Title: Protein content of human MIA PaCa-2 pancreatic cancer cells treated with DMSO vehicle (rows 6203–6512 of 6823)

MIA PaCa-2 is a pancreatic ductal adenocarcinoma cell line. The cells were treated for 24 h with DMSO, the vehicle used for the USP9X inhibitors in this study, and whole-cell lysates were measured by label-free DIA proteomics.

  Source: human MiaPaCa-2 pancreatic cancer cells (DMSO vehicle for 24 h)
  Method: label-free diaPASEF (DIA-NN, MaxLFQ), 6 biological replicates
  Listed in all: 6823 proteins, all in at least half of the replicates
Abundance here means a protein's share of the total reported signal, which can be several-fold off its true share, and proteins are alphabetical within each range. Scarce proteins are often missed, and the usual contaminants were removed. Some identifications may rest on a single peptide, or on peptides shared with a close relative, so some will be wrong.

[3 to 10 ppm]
  ABCA2 [Q9BZC7]
  ABCA8 [O94911]
  ABL1 [P00519]
  ACVR1 [Q04771]
  ADAT2 [Q7Z6V5]
  ADCK1 [Q86TW2]
  ADNP2 [Q6IQ32]
  AGTPBP1 [Q9UPW5]
  AKAP12 [Q02952]
  ALKBH1 [Q13686]
  ALKBH2 [Q6NS38]
  ALKBH4 [Q9NXW9]
  ALKBH7 [Q9BT30]
  AMOTL2 [Q9Y2J4]
  ANAPC16 [Q96DE5]
  AP1S3 [Q96PC3]
  AP5S1 [Q9NUS5]
  APBB1 [O00213]
  AREG [P15514]
  ARHGAP10 [A1A4S6]
  ARL6 [Q9H0F7]
  ARL6IP6 [Q8N6S5]
  ARSB [P15848]
  ASB3 [Q9Y575]
  ASPHD1 [Q5U4P2]
  ATAD2 [Q6PL18]
  ATF7 [P17544]
  ATG2A [Q2TAZ0]
  ATP2B2 [Q01814]
  ATP6V0D2 [Q8N8Y2]
  ATXN1L [P0C7T5]
  AURKA/AURKB [O14965]
  B4GALT7 [Q9UBV7]
  B4GAT1 [O43505]
  BLOC1S3 [Q6QNY0]
  BLZF1 [Q9H2G9]
  BRCA2 [P51587]
  C15orf40 [Q8WUR7]
  C1orf43 [Q9BWL3]
  C2CD2 [Q9Y426]
  C6orf120 [Q7Z4R8]
  CCDC186 [Q7Z3E2]
  CCNL2 [Q96S94]
  CDA [P32320]
  CDC25C [P30307]
  CDC42EP2 [O14613]
  CDC45 [O75419]
  CDCA2 [Q69YH5]
  CDK5RAP2 [Q96SN8]
  CEP131 [Q9UPN4]
  CEP85 [Q6P2H3]
  CERS1 [P27544]
  CETN3 [O15182]
  CFAP410 [O43822]
  CHIC2 [Q9UKJ5]
  CHPT1 [Q8WUD6]
  CLCN4/CLCN5 [P51793]
  CLEC16A [Q2KHT3]
  CLK1 [P49759]
  CNOT6 [Q9ULM6]
  COMMD3 [Q9UBI1]
  CORO2A [Q92828]
  CPTP [Q5TA50]
  CRTC2 [Q53ET0]
  CTNNB1 [P35222]
  CYP27C1 [Q4G0S4]
  DAB2IP/RASAL2 [Q5VWQ8]
  DCAF11 [Q8TEB1]
  DENND6A [Q8IWF6]
  DGCR8 [Q8WYQ5]
  DIS3L [Q8TF46]
  DMXL2 [Q8TDJ6]
  DNAAF2 [Q9NVR5]
  DOP1A/DOP1B [Q5JWR5]
  DUS1L [Q6P1R4]
  DVL1 [O14640]
  EBAG9 [O00559]
  ELOF1 [P60002]
  ESPL1 [Q14674]
  EVI5 [O60447]
  F8A1 [P23610]
  FAM120C [Q9NX05]
  FBRS [Q9HAH7]
  FBXO21 [O94952]
  FBXW5 [Q969U6]
  FCGRT [P55899]
  FKBPL [Q9UIM3]
  FUCA1 [P04066]
  GALNT4 [Q8N4A0]
  GAS6 [Q14393]
  GDPD1 [Q8N9F7]
  GID8 [Q9NWU2]
  GJB3 [O75712]
  GLRX5 [Q86SX6]
  GORAB [Q5T7V8]
  GPAM [Q9HCL2]
  GTF3C6 [Q969F1]
  GZF1 [Q9H116]
  HAUS1 [Q96CS2]
  HDAC4 [P56524]
  HEMK2 [Q9Y5N5]
  HIRIP3 [Q9BW71]
  HMGCR [P04035]
  HSD17B8 [Q92506]
  ICAM5 [Q9UMF0]
  IER2 [Q9BTL4]
  IFT172 [Q9UG01]
  IGSF8 [Q969P0]
  IL10RB [Q08334]
  ING2 [Q9H160]
  ING3 [Q9NXR8]
  ING5 [Q8WYH8]
  IRF5 [Q13568]
  ITFG1 [Q8TB96]
  KANSL3 [Q9P2N6]
  KBTBD4 [Q9NVX7]
  KCTD21/KCTD1 [Q4G0X4]
  KDM2B [Q8NHM5]
  KDM3A [Q9Y4C1]
  KIAA1217 [Q5T5P2]
  KIF13A/KIF13B [Q9H1H9]
  KLF16 [Q9BXK1]
  KLHDC2 [Q9Y2U9]
  KRIT1 [O00522]
  L3HYPDH [Q96EM0]
  LAMA5 [O15230]
  LCMT2 [O60294]
  LCOR [Q96JN0]
  LDHAL6B [Q9BYZ2]
  LIN9 [Q5TKA1]
  LIX1L [Q8IVB5]
  LONRF2 [Q1L5Z9]
  LPIN2 [Q92539]
  LRRC8C [Q8TDW0]
  LYSMD2 [Q8IV50]
  LYST [Q99698]
  LZTR1 [Q8N653]
  MAPK7 [Q13164]
  MAPRE2 [Q15555]
  MBTPS1 [Q14703]
  MDP1 [Q86V88]
  MED18 [Q9BUE0]
  MED19 [A0JLT2]
  MEF2D [Q14814]
  MELK [Q14680]
  MIF4GD [A9UHW6]
  MITF/TFE3 [O75030]
  MMADHC [Q9H3L0]
  MPLKIP [Q8TAP9]
  MPV17L2 [Q567V2]
  MRC2 [Q9UBG0]
  MROH1 [Q8NDA8]
  MRTFB [Q9ULH7]
  MT1F [P04733]
  MTF2 [Q9Y483]
  MYC [P01106]
  MYO5B/MYO5A [Q9ULV0]
  NAA40 [Q86UY6]
  NABP1 [Q96AH0]
  NAXD [Q8IW45]
  NCKIPSD [Q9NZQ3]
  NCOA3 [Q9Y6Q9]
  NCOA6 [Q14686]
  NDST1 [P52848]
  NECTIN3 [Q9NQS3]
  NEU3 [Q9UQ49]
  NEXN [Q0ZGT2]
  NKIRAS1 [Q9NYS0]
  NOCT [Q9UK39]
  NPAT [Q14207]
  NPHP3 [Q7Z494]
  NR1H2 [P55055]
  NUFIP1 [Q9UHK0]
  P3H2 [Q8IVL5]
  PALLD [Q8WX93]
  PAM [P19021]
  PAOX [Q6QHF9]
  PAPOLG [Q9BWT3]
  PAXIP1 [Q6ZW49]
  PDE4DIP [Q5VU43]
  PDZD8 [Q8NEN9]
  PERP [Q96FX8]
  PGM5 [Q15124]
  PHAF1 [Q9BSU1]
  PHF1 [O43189]
  PHF21A [Q96BD5]
  PHF8 [Q9UPP1]
  PHLDB1 [Q86UU1]
  PIGM [Q9H3S5]
  PKP4 [Q99569]
  PLEKHA1 [Q9HB21]
  PLIN5 [Q00G26]
  PLK2 [Q9NYY3]
  PLSCR1 [O15162]
  PMF1 [Q6P1K2]
  POGLUT2 [Q6UW63]
  POM121 [Q96HA1]
  POMP [Q9Y244]
  PPP1R37 [O75864]
  PRKACG [P22612]
  PRKCG/PRKCA [P05129]
  PROS1 [P07225]
  PRR3 [P79522]
  PSENEN [Q9NZ42]
  PTBP2 [Q9UKA9]
  PTS [Q03393]
  PUSL1 [Q8N0Z8]
  QSER1 [Q2KHR3]
  RAB2B [Q8WUD1]
  RABL2A/RABL2B [Q9UBK7]
  RAD18 [Q9NS91]
  RAPGEF1 [Q13905]
  REEP3 [Q6NUK4]
  REL [Q04864]
  RGMB [Q6NW40]
  RGP1 [Q92546]
  RIC8B [Q9NVN3]
  RLIM [Q9NVW2]
  RMI1 [Q9H9A7]
  RNF121 [Q9H920]
  RNF34 [Q969K3]
  RTKN [Q9BST9]
  RUSC1 [Q9BVN2]
  S100A16 [Q96FQ6]
  S100A8 [P05109]
  S100A9 [P06702]
  SAMD4A [Q9UPU9]
  SAMD8 [Q96LT4]
  SEC14L1 [Q92503]
  SECISBP2L [Q93073]
  SF3B5 [Q9BWJ5]
  SH2D5 [Q6ZV89]
  SHFL [Q9NUL5]
  SIK3 [Q9Y2K2]
  SIX4 [Q9UIU6]
  SKIC2 [Q15477]
  SLC23A2 [Q9UGH3]
  SLC25A35 [Q3KQZ1]
  SLC2A3 [P11169]
  SLC35D2 [Q76EJ3]
  SLC38A9 [Q8NBW4]
  SLC41A3 [Q96GZ6]
  SLC43A1 [O75387]
  SLC46A1 [Q96NT5]
  SLC9A7 [Q96T83]
  SMARCD1 [Q96GM5]
  SMIM12 [Q96EX1]
  SMTN [P53814]
  SNAPC1 [Q16533]
  SNX30 [Q5VWJ9]
  SOWAHC [Q53LP3]
  SP110 [Q9HB58]
  SP140 [Q13342]
  SPAG1 [Q07617]
  SPINDOC [Q9BUA3]
  SPRY1 [O43609]
  SRSF8 [Q9BRL6]
  STK11 [Q15831]
  STX10 [O60499]
  STX2 [P32856]
  STXBP4 [Q6ZWJ1]
  SUMF1 [Q8NBK3]
  SUPT7L [O94864]
  TADA3 [O75528]
  TANK [Q92844]
  TARBP2 [Q15633]
  TATDN3 [Q17R31]
  TBC1D10A [Q9BXI6]
  TBC1D2B [Q9UPU7]
  TCF25 [Q9BQ70]
  TLE1 [Q04724]
  TLN2 [Q9Y4G6]
  TM4SF1 [P30408]
  TM7SF2 [O76062]
  TMEM168 [Q9H0V1]
  TMEM222 [Q9H0R3]
  TMEM256 [Q8N2U0]
  TNFRSF9 [Q07011]
  TOMM7 [Q9P0U1]
  TRAFD1 [O14545]
  TRMT2B [Q96GJ1]
  TSEN15 [Q8WW01]
  TTC39A [Q5SRH9]
  TTK [P33981]
  TXNL4B [Q9NX01]
  TYMS [P04818]
  UBL7 [Q96S82]
  UBR3 [Q6ZT12]
  UCK1 [Q9HA47]
  UNK [Q9C0B0]
  USP40 [Q9NVE5]
  USP42 [Q9H9J4]
  VAMP4 [O75379]
  WDR20 [Q8TBZ3]
  WDR25 [Q64LD2]
  WDR54 [Q9H977]
  WWTR1 [Q9GZV5]
  XPA [P23025]
  XYLT2 [Q9H1B5]
  ZBTB1 [Q9Y2K1]
  ZBTB11 [O95625]
  ZBTB2 [Q8N680]
  ZBTB43 [O43298]
  ZDHHC6 [Q9H6R6]
  ZHX1 [Q9UKY1]
  ZNF106 [Q9H2Y7]
  ZNF330 [Q9Y3S2]
  ZNF460 [Q14592]
  ZNF706 [Q9Y5V0]
  ZSWIM8 [A7E2V4]